Canis lupus RAB1B RAB1B, member RAS oncogene family

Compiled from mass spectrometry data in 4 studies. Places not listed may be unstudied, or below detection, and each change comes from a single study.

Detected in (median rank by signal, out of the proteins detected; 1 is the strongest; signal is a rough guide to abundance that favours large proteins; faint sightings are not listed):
- endothelial colony-forming cells | rank 1300 of 7200 (1 study)

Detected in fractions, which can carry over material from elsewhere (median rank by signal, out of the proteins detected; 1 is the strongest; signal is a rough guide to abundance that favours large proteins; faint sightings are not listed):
- MDCK cells, extracellular vesicles | rank 160 of 570 (1 study)
- dog uterine stromal cells, extracellular vesicles | rank 380 of 2200 (1 study)

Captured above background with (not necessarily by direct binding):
- anti-GFP pull-downs from MDCK-C7 cells expressing tagged human claudins or GFP | claudin 15 pull-down vs GFP alone | 2.6× (n=4)
- anti-GFP pull-downs from MDCK-C7 cells expressing tagged human claudins or GFP | claudin 18.1 pull-down vs GFP alone | 2× (n=4)